# LOC100284627 (submitted name: PP2A regulatory subunit TAP46) in Zea mays

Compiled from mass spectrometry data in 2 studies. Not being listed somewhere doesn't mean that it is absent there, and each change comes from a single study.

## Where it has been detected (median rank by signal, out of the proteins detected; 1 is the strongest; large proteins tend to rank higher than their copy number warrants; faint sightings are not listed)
- root [rank 3100 of 5200 (1 study)]

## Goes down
- live vs autoclaved Andropogon inoculum, both under drought [roots of greenhouse-grown maize plants inoculated with Andropogon virginicus soil rhizobiota]: 2-fold (n=3)

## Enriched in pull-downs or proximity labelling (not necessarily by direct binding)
- BAM1D-TurboID pull-down vs non-transgenic pull-down [streptavidin pull-downs from shoot apices of maize plants treated with biotin vs streptavidin pull-downs from shoot apices of maize non-transgenic plants treated with biotin]: 2.2-fold (n=3)